Aspartate--tRNA ligase, chloroplastic/mitochondrial (At4g33760), Arabidopsis thaliana

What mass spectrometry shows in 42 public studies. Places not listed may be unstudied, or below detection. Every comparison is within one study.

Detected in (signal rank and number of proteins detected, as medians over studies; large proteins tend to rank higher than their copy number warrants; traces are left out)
leaf epidermis  rank 1000 of 3700 (1 study)
seedling  rank 1300 of 4200 (16 studies, middle half 1200 to 1800)
whole plant  rank 1400 of 4600 (5 studies, 870 to 2100)
rosette  rank 1300 of 3800 (3 studies)
shoot  rank 1600 of 4400 (5 studies, 1100 to 2700)
leaf epidermis (Arabidopsis thaliana with Fusarium graminearum)  rank 1500 of 3600 (1 study)
seedling (Arabidopsis thaliana with Actinacidiphila cocklensis)  rank 1200 of 2400 (1 study)
leaf  rank 1500 of 3000 (8 studies, middle half 1000 to 1700)
seedling (Arabidopsis thaliana with Actinacidiphila bryophytorum)  rank 1400 of 2400 (1 study)
seed  rank 3400 of 7800 (1 study)
cultured cells  rank 3000 of 5100 (2 studies, 2300 to 3800)
root  rank 4100 of 6600 (5 studies, 1500 to 5300)

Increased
whole seedlings of Arabidopsis thaliana Col-0 grown 3 days in the dark; 24 h white light vs 0 h (etiolated): 2.4× (n=3)
whole seedlings of Arabidopsis thaliana Col-0 grown 3 days in the dark; 48 h white light vs 0 h (etiolated): 3.8× (n=3)
whole seedlings of Arabidopsis thaliana Col-0 grown 3 days in the dark; 72 h white light vs 0 h (etiolated): 4.1× (n=3)
whole seedlings of Arabidopsis thaliana Col-0 grown 3 days in the dark; 96 h white light vs 0 h (etiolated): 3.9× (n=3)

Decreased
6-day-old Arabidopsis thaliana Col-0 seedlings; lincomycin vs untreated, in Col-0: 2× (n=3)
Arabidopsis thaliana plants; nitrogen starvation vs control with nitrogen, in atg7 knockout: 2.5× (n=4)
Arabidopsis thaliana plants; nitrogen starvation vs control with nitrogen, in atg8 nine-gene mutant: 2.4× (n=4)

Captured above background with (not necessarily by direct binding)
anti-HA pull-downs from mitochondria purified from Arabidopsis thaliana; mtIF3-HA pull-down vs wild-type control pull-down: 13× (n=2)